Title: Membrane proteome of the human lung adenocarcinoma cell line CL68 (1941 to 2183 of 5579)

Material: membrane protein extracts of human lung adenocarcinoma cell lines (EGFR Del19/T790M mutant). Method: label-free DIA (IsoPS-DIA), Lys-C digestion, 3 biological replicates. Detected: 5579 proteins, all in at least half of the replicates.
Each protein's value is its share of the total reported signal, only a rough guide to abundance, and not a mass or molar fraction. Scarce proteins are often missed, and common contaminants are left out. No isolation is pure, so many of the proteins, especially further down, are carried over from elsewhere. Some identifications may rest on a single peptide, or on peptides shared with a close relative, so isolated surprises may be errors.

1941. GNG2 Guanine nucleotide-binding protein G(I)/G(S)/G(O) subunit gamma-2  44 ppm, annotated in: cell membrane
1942. INPP5F Phosphatidylinositide phosphatase SAC2  44 ppm, annotated in: membrane and clathrin-coated pit
1943. SUCO SUN domain-containing ossification factor  43 ppm, annotated in: rough endoplasmic reticulum membrane
1944. NCAPG2 Condensin-2 complex subunit G2  43 ppm, annotated in: nucleus
1945. COX16 Cytochrome c oxidase assembly protein COX16 homolog, mitochondrial  43 ppm, annotated in: mitochondrion
1946. SLC11A2 Natural resistance-associated macrophage protein 2  43 ppm, annotated in: early endosome membrane and apical cell membrane
1947. CELSR1 Cadherin EGF LAG seven-pass G-type receptor 1  43 ppm, annotated in: cell membrane
1948. SELENOS Selenoprotein S  43 ppm, annotated in: endoplasmic reticulum and cytoplasm
1949. GXYLT1 Glucoside xylosyltransferase 1  43 ppm, annotated in: membrane
1950. OGT UDP-N-acetylglucosamine--peptide N-acetylglucosaminyltransferase 110 kDa subunit  43 ppm, annotated in: nucleus and cytoplasm
1951. GTPBP6 Putative GTP-binding protein 6  43 ppm
1952. ENAH Protein enabled homolog  43 ppm, annotated in: cytoplasm and cytoskeleton
1953. PSAT1 Phosphoserine aminotransferase  43 ppm
1954. SPAG1 Sperm-associated antigen 1  43 ppm, annotated in: cytoplasm and dynein axonemal particle
1955. SDHA Succinate dehydrogenase [ubiquinone] flavoprotein subunit, mitochondrial  43 ppm, annotated in: mitochondrion
1956. SLC4A2 Anion exchange protein 2  43 ppm, annotated in: apical cell membrane and basolateral cell membrane
1957. SYNGR1 Synaptogyrin-1  43 ppm, annotated in: cytoplasmic vesicle and secretory vesicle
1958. DCBLD1 Discoidin, CUB and LCCL domain-containing protein 1  43 ppm, annotated in: membrane
1959. OTULINL Inactive ubiquitin thioesterase OTULINL  43 ppm, annotated in: cytoplasm and endoplasmic reticulum
1960. PUM3 Pumilio homolog 3  43 ppm, annotated in: nucleus and nucleolus
1961. PAX1/PAX9 Paired box protein Pax-1  43 ppm, annotated in: nucleus
1962. MACO1 Macoilin  43 ppm, annotated in: nucleus and cell projection
1963. GK Glycerol kinase  43 ppm, annotated in: mitochondrion and nucleus
1964. NDUFAF1 Complex I intermediate-associated protein 30, mitochondrial  43 ppm, annotated in: mitochondrion
1965. GDI2 Rab GDP dissociation inhibitor beta  43 ppm, annotated in: cytoplasm and membrane
1966. ACSL5 Long-chain-fatty-acid--CoA ligase 5  43 ppm, annotated in: mitochondrion and endoplasmic reticulum
1967. HIBCH 3-hydroxyisobutyryl-CoA hydrolase, mitochondrial  43 ppm, annotated in: mitochondrion
1968. CMTM6 CKLF-like MARVEL transmembrane domain-containing protein 6  43 ppm, annotated in: cell membrane and early endosome membrane
1969. TMX4 Thioredoxin-related transmembrane protein 4  43 ppm, annotated in: nucleus and endoplasmic reticulum
1970. TBRG4 FAST kinase domain-containing protein 4  43 ppm, annotated in: mitochondrion
1971. YARS1 Tyrosine--tRNA ligase, cytoplasmic  43 ppm, annotated in: cytoplasm and nucleus
1972. EBAG9 Receptor-binding cancer antigen expressed on SiSo cells  43 ppm, annotated in: Golgi
1973. PSMC4 26S proteasome regulatory subunit 6B  43 ppm, annotated in: cytoplasm and nucleus
1974. CNOT1 CCR4-NOT transcription complex subunit 1  43 ppm, annotated in: cytoplasm and p-body
1975. UPF1 Regulator of nonsense transcripts 1  43 ppm, annotated in: cytoplasm and p-body
1976. SEPTIN7 Septin-7  43 ppm, annotated in: cytoplasm and chromosome
1977. TMEM141 Transmembrane protein 141  42 ppm, annotated in: membrane
1978. BLVRA Biliverdin reductase A  42 ppm, annotated in: cytoplasm and cytosol
1979. VLDLR Very low-density lipoprotein receptor  42 ppm, annotated in: cell membrane and membrane
1980. PEX13 Peroxisomal membrane protein PEX13  42 ppm, annotated in: peroxisome
1981. CPNE2 Copine-2  42 ppm, annotated in: cytoplasm and nucleus
1982. SLFN11 Schlafen family member 11  42 ppm, annotated in: nucleus and chromosome
1983. ADAM17 Disintegrin and metalloproteinase domain-containing protein 17  42 ppm, annotated in: cell membrane
1984. KCNMA1 Calcium-activated potassium channel subunit alpha-1  42 ppm, annotated in: cell membrane
1985. UQCC6 Ubiquinol-cytochrome c reductase complex assembly factor 6  42 ppm, annotated in: mitochondrion
1986. FAR2 Fatty acyl-CoA reductase 2  42 ppm, annotated in: peroxisome
1987. TMUB2 Transmembrane and ubiquitin-like domain-containing protein 2  42 ppm, annotated in: membrane
1988. ST3GAL1 CMP-N-acetylneuraminate-beta-galactosamide-alpha-2,3-sialyltransferase 1  42 ppm, annotated in: Golgi and secreted
1989. EIF5 Eukaryotic translation initiation factor 5  42 ppm, annotated in: cytoplasm
1990. KPNA4 Importin subunit alpha-3  42 ppm, annotated in: cytoplasm and nucleus
1991. SPG7 Mitochondrial inner membrane m-AAA protease component paraplegin  42 ppm, annotated in: mitochondrion
1992. PIGX GPI alpha-1,4-mannosyltransferase I, stabilizing subunit  42 ppm, annotated in: endoplasmic reticulum
1993. TPCN2 Two pore channel protein 2  42 ppm, annotated in: late endosome membrane and lysosome
1994. FAAH Fatty-acid amide hydrolase 1  42 ppm, annotated in: endomembrane system and cytoplasm
1995. PPP1CA Serine/threonine-protein phosphatase PP1-alpha catalytic subunit  42 ppm, annotated in: cytoplasm and nucleus
1996. GUCY1B2 Guanylate cyclase soluble subunit beta-2  42 ppm, annotated in: cytoplasm
1997. ALDH9A1 4-trimethylaminobutyraldehyde dehydrogenase  42 ppm, annotated in: cytoplasm and cytosol
1998. SLC30A5 Proton-coupled zinc antiporter SLC30A5  42 ppm, annotated in: Golgi and cytoplasmic vesicle
1999. RNF149 E3 ubiquitin-protein ligase RNF149  42 ppm, annotated in: membrane
2000. ARPC1B Actin-related protein 2/3 complex subunit 1B  42 ppm, annotated in: cytoplasm and cytoskeleton
2001. FAM216A Protein FAM216A  42 ppm
2002. UBA2 SUMO-activating enzyme subunit 2  41 ppm, annotated in: cytoplasm and nucleus
2003. SNAP29 Synaptosomal-associated protein 29  41 ppm, annotated in: cytoplasm and Golgi
2004. YIPF6 Protein YIPF6  41 ppm, annotated in: Golgi
2005. USP24 Ubiquitin carboxyl-terminal hydrolase 24  41 ppm
2006. EPHA7 Ephrin type-A receptor 7  41 ppm, annotated in: cell membrane
2007. PI4K2B Phosphatidylinositol 4-kinase type 2-beta  41 ppm, annotated in: cytoplasm and cytosol
2008. PHLDA1 Pleckstrin homology-like domain family A member 1  41 ppm, annotated in: cytoplasm and cytoplasmic vesicle
2009. EIF5A/EIF5A2 Eukaryotic translation initiation factor 5A-1  41 ppm, annotated in: cytoplasm and nucleus
2010. SV2A Synaptic vesicle glycoprotein 2A  41 ppm, annotated in: presynapse and cytoplasmic vesicle
2011. PSMD12 26S proteasome non-ATPase regulatory subunit 12  41 ppm
2012. UTP20 Small subunit processome component 20 homolog  41 ppm, annotated in: nucleus and nucleolus
2013. TOR3A Torsin-3A  41 ppm, annotated in: cytoplasm and endoplasmic reticulum
2014. PSMB1 Proteasome subunit beta type-1  41 ppm, annotated in: cytoplasm and nucleus
2015. PIGN GPI ethanolamine phosphate transferase 1  41 ppm, annotated in: endoplasmic reticulum
2016. CNST Consortin  41 ppm, annotated in: cell membrane and Golgi
2017. TMEM164 Transmembrane protein 164  41 ppm, annotated in: membrane
2018. MTMR1 Phosphatidylinositol-3-phosphate phosphatase MTMR1  41 ppm, annotated in: cell membrane and cytoplasm
2019. SUB1 Activated RNA polymerase II transcriptional coactivator p15  41 ppm, annotated in: nucleus
2020. GNS N-acetylglucosamine-6-sulfatase  41 ppm, annotated in: lysosome
2021. MFSD11 UNC93-like protein MFSD11  41 ppm, annotated in: membrane
2022. SOD2 Superoxide dismutase [Mn], mitochondrial  41 ppm, annotated in: mitochondrion
2023. NAMPT Nicotinamide phosphoribosyltransferase  41 ppm, annotated in: nucleus and cytoplasm
2024. TTC13 Tetratricopeptide repeat protein 13  41 ppm
2025. WDR11 WD repeat-containing protein 11  41 ppm, annotated in: cytoplasm and cytoskeleton
2026. CRB3 Protein crumbs homolog 3  41 ppm, annotated in: apical cell membrane and cell junction
2027. ATP6V1D V-type proton ATPase subunit D  41 ppm, annotated in: membrane and cytoplasmic vesicle
2028. CISD3 CDGSH iron-sulfur domain-containing protein 3, mitochondrial  41 ppm, annotated in: mitochondrion
2029. PAFAH1B2 Platelet-activating factor acetylhydrolase IB subunit alpha2  41 ppm, annotated in: cytoplasm
2030. FAT1 Protocadherin Fat 1  41 ppm, annotated in: cell membrane and nucleus
2031. PGRMC2 Membrane-associated progesterone receptor component 2  41 ppm, annotated in: membrane and nucleus
2032. MFSD9 Major facilitator superfamily domain-containing protein 9  41 ppm, annotated in: membrane
2033. SLC35F6 Solute carrier family 35 member F6  41 ppm, annotated in: mitochondrion and lysosome
2034. NUP93 Nuclear pore complex protein Nup93  41 ppm, annotated in: nucleus and nuclear pore complex
2035. SLC35D1 Nucleotide sugar transporter SLC35D1  41 ppm, annotated in: endoplasmic reticulum
2036. PLS1 Plastin-1  41 ppm, annotated in: cytoplasm and cell projection
2037. YWHAG 14-3-3 protein gamma  41 ppm, annotated in: cytoplasm and cytosol
2038. AIFM2 Ferroptosis suppressor protein 1  40 ppm, annotated in: lipid droplet and cell membrane
2039. RANBP1 Ran-specific GTPase-activating protein  40 ppm
2040. NIFK MKI67 FHA domain-interacting nucleolar phosphoprotein  40 ppm, annotated in: nucleus and nucleolus
2041. CKAP5 Cytoskeleton-associated protein 5  40 ppm, annotated in: cytoplasm and cytoskeleton
2042. TPBG Trophoblast glycoprotein  40 ppm, annotated in: cell membrane
2043. THOC2 THO complex subunit 2  40 ppm, annotated in: nucleus and cytoplasm
2044. FAM210B Protein FAM210B, mitochondrial  40 ppm, annotated in: mitochondrion
2045. PDLIM7 PDZ and LIM domain protein 7  40 ppm, annotated in: cytoplasm and cytoskeleton
2046. SMARCD2 SWI/SNF-related matrix-associated actin-dependent regulator of chromatin subfamily D member 2  40 ppm, annotated in: nucleus
2047. SLC25A35 Solute carrier family 25 member 35  40 ppm, annotated in: mitochondrion
2048. REEP3 Receptor expression-enhancing protein 3  40 ppm, annotated in: endoplasmic reticulum
2049. CLINT1 Clathrin interactor 1  40 ppm, annotated in: cytoplasm and perinuclear region
2050. LIPH Lipase member H  40 ppm, annotated in: secreted and cell membrane
2051. TRIM59 Tripartite motif-containing protein 59  40 ppm, annotated in: endoplasmic reticulum
2052. LTBR Tumor necrosis factor receptor superfamily member 3  40 ppm, annotated in: membrane
2053. CMBL Carboxymethylenebutenolidase homolog  40 ppm, annotated in: cytoplasm and cytosol
2054. ETF1 Eukaryotic peptide chain release factor subunit 1  40 ppm, annotated in: cytoplasm
2055. MFSD6 Major facilitator superfamily domain-containing protein 6  40 ppm, annotated in: membrane
2056. CELF1 CUGBP Elav-like family member 1  40 ppm, annotated in: nucleus and cytoplasm
2057. RAB3D Ras-related protein Rab-3D  40 ppm, annotated in: cell membrane
2058. LANCL2 LanC-like protein 2  40 ppm, annotated in: nucleus and cytoplasm
2059. PSME3 Proteasome activator complex subunit 3  40 ppm, annotated in: nucleus and cytoplasm
2060. NOC2L Nucleolar complex protein 2 homolog  40 ppm, annotated in: nucleus and nucleoplasm
2061. FARSB Phenylalanine--tRNA ligase beta subunit  40 ppm, annotated in: cytoplasm
2062. FLVCR1 Choline/ethanolamine transporter FLVCR1  40 ppm, annotated in: cell membrane and mitochondrion
2063. MFSD3 Major facilitator superfamily domain-containing protein 3  40 ppm, annotated in: membrane
2064. MRPS35 Small ribosomal subunit protein mS35  40 ppm, annotated in: mitochondrion
2065. ANXA11 Annexin A11  40 ppm, annotated in: cytoplasm and melanosome
2066. SPRYD7 SPRY domain-containing protein 7  40 ppm
2067. PSMD14 26S proteasome non-ATPase regulatory subunit 14  40 ppm
2068. SMC4 Structural maintenance of chromosomes protein 4  40 ppm, annotated in: nucleus and cytoplasm
2069. BTN2A1 Butyrophilin subfamily 2 member A1  40 ppm, annotated in: membrane
2070. WDHD1 WD repeat and HMG-box DNA-binding protein 1  40 ppm, annotated in: nucleus and nucleoplasm
2071. ST6GALNAC1 Alpha-N-acetylgalactosaminide alpha-2,6-sialyltransferase 1  40 ppm, annotated in: Golgi
2072. NIT2 Omega-amidase NIT2  40 ppm, annotated in: cytoplasm
2073. HGSNAT Heparan-alpha-glucosaminide N-acetyltransferase  39 ppm, annotated in: lysosome
2074. HSPA4 Heat shock 70 kDa protein 4  39 ppm, annotated in: cytoplasm
2075. HOOK1 Protein Hook homolog 1  39 ppm, annotated in: cytoplasm and cytoskeleton
2076. FRS2 Fibroblast growth factor receptor substrate 2  39 ppm, annotated in: endomembrane system
2077. MCM7 DNA replication licensing factor MCM7  39 ppm, annotated in: nucleus and chromosome
2078. DIPK1A Divergent protein kinase domain 1A  39 ppm, annotated in: endoplasmic reticulum
2079. PRORP Mitochondrial ribonuclease P catalytic subunit  39 ppm, annotated in: mitochondrion
2080. ST7 Suppressor of tumorigenicity 7 protein  39 ppm, annotated in: membrane
2081. SPG11 Spatacsin  39 ppm, annotated in: cytoplasm and cytosol
2082. ALDH1B1 Aldehyde dehydrogenase X, mitochondrial  39 ppm, annotated in: mitochondrion
2083. VARS1 Valine--tRNA ligase  39 ppm
2084. ORMDL2 ORM1-like protein 2  39 ppm, annotated in: endoplasmic reticulum
2085. RTN4R Reticulon-4 receptor  39 ppm, annotated in: cell membrane and membrane raft
2086. IMMP1L Mitochondrial inner membrane protease subunit 1  39 ppm, annotated in: mitochondrion
2087. ADAM9 Disintegrin and metalloproteinase domain-containing protein 9  39 ppm, annotated in: cell membrane and secreted
2088. DAGLB Diacylglycerol lipase-beta  39 ppm, annotated in: cell membrane
2089. SNX13 Sorting nexin-13  39 ppm, annotated in: early endosome membrane
2090. PUSL1 tRNA pseudouridine synthase-like 1  39 ppm
2091. ABCD1 ATP-binding cassette sub-family D member 1  39 ppm, annotated in: peroxisome and mitochondrion
2092. PSMD2 26S proteasome non-ATPase regulatory subunit 2  39 ppm
2093. STIM2 Stromal interaction molecule 2  39 ppm, annotated in: endoplasmic reticulum
2094. C4A/C4B Complement C4-A  39 ppm, annotated in: secreted and synapse
2095. JKAMP JNK1/MAPK8-associated membrane protein  39 ppm, annotated in: endoplasmic reticulum
2096. STX16 Syntaxin-16  39 ppm, annotated in: Golgi and cytoplasm
2097. FKBP11 Peptidyl-prolyl cis-trans isomerase FKBP11  39 ppm, annotated in: membrane
2098. PSMD11 26S proteasome non-ATPase regulatory subunit 11  39 ppm, annotated in: nucleus and cytoplasm
2099. SRP72 Signal recognition particle subunit SRP72  39 ppm, annotated in: cytoplasm and endoplasmic reticulum
2100. AIMP2 Aminoacyl tRNA synthase complex-interacting multifunctional protein 2  38 ppm, annotated in: cytoplasm and cytosol
2101. QARS1 Glutamine--tRNA ligase  38 ppm, annotated in: cytoplasm and cytosol
2102. CCAR1 Cell division cycle and apoptosis regulator protein 1  38 ppm, annotated in: cytoplasm and perinuclear region
2103. B4GALNT3 Beta-1,4-N-acetylgalactosaminyltransferase 3  38 ppm, annotated in: Golgi
2104. SNX27 Sorting nexin-27  38 ppm, annotated in: early endosome membrane and cytoplasm
2105. ABCC10 ATP-binding cassette sub-family C member 10  38 ppm, annotated in: cell membrane and basolateral cell membrane
2106. KCNJ15 ATP-sensitive inward rectifier potassium channel 15  38 ppm, annotated in: membrane and cell membrane
2107. RAD21 Double-strand-break repair protein rad21 homolog  38 ppm, annotated in: nucleus and chromosome
2108. VPS26A Vacuolar protein sorting-associated protein 26A  38 ppm, annotated in: cytoplasm and endosome membrane
2109. FTH1 Ferritin heavy chain  38 ppm, annotated in: cytoplasm and lysosome
2110. PUF60 Poly(U)-binding-splicing factor PUF60  38 ppm, annotated in: nucleus
2111. PURA Transcriptional activator protein Pur-alpha  38 ppm, annotated in: nucleus
2112. TUSC3 Dolichyl-diphosphooligosaccharide--protein glycosyltransferase subunit TUSC3  38 ppm, annotated in: endoplasmic reticulum
2113. ALDH4A1 Delta-1-pyrroline-5-carboxylate dehydrogenase, mitochondrial  38 ppm, annotated in: mitochondrion
2114. UBE3C Ubiquitin-protein ligase E3C  38 ppm
2115. EIF3C Eukaryotic translation initiation factor 3 subunit C  38 ppm, annotated in: cytoplasm
2116. ADAD2 Adenosine deaminase domain-containing protein 2  38 ppm, annotated in: nucleus and cytoplasm
2117. PLCD3 1-phosphatidylinositol 4,5-bisphosphate phosphodiesterase delta-3  38 ppm, annotated in: membrane and cytoplasm
2118. H2AZ2 Histone H2A.V  38 ppm, annotated in: nucleus and chromosome
2119. VPS29 Vacuolar protein sorting-associated protein 29  38 ppm, annotated in: cytoplasm and membrane
2120. GSTP1 Glutathione S-transferase P  38 ppm, annotated in: cytoplasm and mitochondrion
2121. PTGES3 Prostaglandin E synthase 3  38 ppm, annotated in: cytoplasm
2122. AMIGO2 Amphoterin-induced protein 2  38 ppm, annotated in: cell membrane and nucleus
2123. ACOT2 Acyl-coenzyme A thioesterase 2, mitochondrial  38 ppm, annotated in: mitochondrion
2124. LETMD1 LETM1 domain-containing protein 1  37 ppm, annotated in: mitochondrion and nucleus
2125. TMEM19 Transmembrane protein 19  37 ppm, annotated in: membrane
2126. POMGNT1 Protein O-linked-mannose beta-1,2-N-acetylglucosaminyltransferase 1  37 ppm, annotated in: Golgi
2127. LAMC1 Laminin subunit gamma-1  37 ppm, annotated in: secreted and extracellular space
2128. SMPD4 Sphingomyelin phosphodiesterase 4  37 ppm, annotated in: endoplasmic reticulum and Golgi
2129. EXOC4 Exocyst complex component 4  37 ppm, annotated in: midbody and midbody ring
2130. PSMC6 26S proteasome regulatory subunit 10B  37 ppm, annotated in: cytoplasm and nucleus
2131. ACAD10 Acyl-CoA dehydrogenase family member 10  37 ppm
2132. PKP2 Plakophilin-2  37 ppm, annotated in: nucleus and cell junction
2133. SLC35A1 CMP-sialic acid transporter  37 ppm, annotated in: Golgi
2134. ABI2 Abl interactor 2  37 ppm, annotated in: cytoplasm and nucleus
2135. VWA8 von Willebrand factor A domain-containing protein 8  37 ppm, annotated in: mitochondrion and peroxisome
2136. RBM14 RNA-binding protein 14  37 ppm, annotated in: nucleus and nucleolus
2137. NUDT21 Cleavage and polyadenylation specificity factor subunit 5  37 ppm, annotated in: nucleus and cytoplasm
2138. RBM39 RNA-binding protein 39  37 ppm, annotated in: nucleus
2139. EIF5B Eukaryotic translation initiation factor 5B  37 ppm, annotated in: cytoplasm
2140. DRG1 Developmentally-regulated GTP-binding protein 1  37 ppm, annotated in: nucleus and cytoplasm
2141. LUC7L2 Putative RNA-binding protein Luc7-like 2  37 ppm, annotated in: nucleus and nucleoplasm
2142. YWHAH 14-3-3 protein eta  37 ppm
2143. ANKRD35 Ankyrin repeat domain-containing protein 35  37 ppm
2144. SLC7A2 Cationic amino acid transporter 2  37 ppm, annotated in: cell membrane
2145. ATP8A1 Phospholipid-transporting ATPase IA  37 ppm, annotated in: cytoplasmic vesicle and secretory vesicle
2146. PPP2R5E Serine/threonine-protein phosphatase 2A 56 kDa regulatory subunit epsilon isoform  37 ppm, annotated in: cytoplasm
2147. DSC2 Desmocollin-2  37 ppm, annotated in: cell membrane and cell junction
2148. PPA1 Inorganic pyrophosphatase  37 ppm, annotated in: cytoplasm
2149. GCNT1 Beta-1,3-galactosyl-O-glycosyl-glycoprotein beta-1,6-N-acetylglucosaminyltransferase  37 ppm, annotated in: Golgi
2150. RHOD Rho-related GTP-binding protein RhoD  37 ppm, annotated in: cell membrane and early endosome
2151. UQCC1 Ubiquinol-cytochrome c reductase complex assembly factor 1  37 ppm, annotated in: mitochondrion and cytoplasmic vesicle
2152. MAD2L2 Mitotic spindle assembly checkpoint protein MAD2B  37 ppm, annotated in: nucleus and cytoplasm
2153. PVR Poliovirus receptor  37 ppm, annotated in: cell membrane and secreted
2154. MANF Mesencephalic astrocyte-derived neurotrophic factor  37 ppm, annotated in: secreted and endoplasmic reticulum
2155. TMCC3 Transmembrane and coiled-coil domain protein 3  37 ppm, annotated in: endoplasmic reticulum
2156. ACOT8 Acyl-coenzyme A thioesterase 8  37 ppm, annotated in: peroxisome
2157. ACBD3 Golgi resident protein GCP60  37 ppm, annotated in: Golgi and mitochondrion
2158. RAB20 Ras-related protein Rab-20  37 ppm, annotated in: Golgi and cytoplasmic vesicle
2159. VTI1A Vesicle transport through interaction with t-SNAREs homolog 1A  37 ppm, annotated in: cytoplasmic vesicle and Golgi
2160. OSBPL3 Oxysterol-binding protein-related protein 3  37 ppm, annotated in: endoplasmic reticulum and cytoplasm
2161. DHRSX Polyprenol dehydrogenase  37 ppm, annotated in: lipid droplet and secreted
2162. LYPLAL1 Lysophospholipase-like protein 1  37 ppm, annotated in: cytoplasm and cytosol
2163. MYO5C Unconventional myosin-Vc  37 ppm
2164. LAPTM4A Lysosomal-associated transmembrane protein 4A  37 ppm, annotated in: endomembrane system
2165. TARS2 Threonine--tRNA ligase, mitochondrial  37 ppm, annotated in: mitochondrion
2166. PLEKHG3 Pleckstrin homology domain-containing family G member 3  36 ppm, annotated in: cytoplasm and cytoskeleton
2167. GNPAT Dihydroxyacetone phosphate acyltransferase  36 ppm, annotated in: peroxisome
2168. PES1 Pescadillo homolog  36 ppm, annotated in: nucleus and nucleolus
2169. CAMK2D Calcium/calmodulin-dependent protein kinase type II subunit delta  36 ppm, annotated in: cell membrane and sarcolemma
2170. NDUFAB1 Acyl carrier protein, mitochondrial  36 ppm, annotated in: mitochondrion
2171. MRPL33 Large ribosomal subunit protein bL33m  36 ppm, annotated in: mitochondrion
2172. SYNPO2L Synaptopodin 2-like protein  36 ppm, annotated in: cytoplasm and cytoskeleton
2173. SSB Lupus La protein  36 ppm, annotated in: nucleus
2174. DSE Dermatan-sulfate epimerase  36 ppm, annotated in: endoplasmic reticulum and Golgi
2175. HIP1R Huntingtin-interacting protein 1-related protein  36 ppm, annotated in: cytoplasm and perinuclear region
2176. TNFRSF10B Tumor necrosis factor receptor superfamily member 10B  36 ppm, annotated in: membrane
2177. AASS Alpha-aminoadipic semialdehyde synthase, mitochondrial  36 ppm, annotated in: mitochondrion
2178. TAOK1 Serine/threonine-protein kinase TAO1  36 ppm, annotated in: cytoplasm
2179. NIPAL2 NIPA-like protein 2  36 ppm, annotated in: membrane
2180. PIGQ Phosphatidylinositol N-acetylglucosaminyltransferase subunit Q  36 ppm, annotated in: membrane
2181. HID1 Protein HID1  36 ppm, annotated in: cytoplasm and Golgi
2182. MRPS9 Small ribosomal subunit protein uS9m  36 ppm, annotated in: mitochondrion
2183. MKI67 Proliferation marker protein Ki-67  36 ppm, annotated in: chromosome and nucleus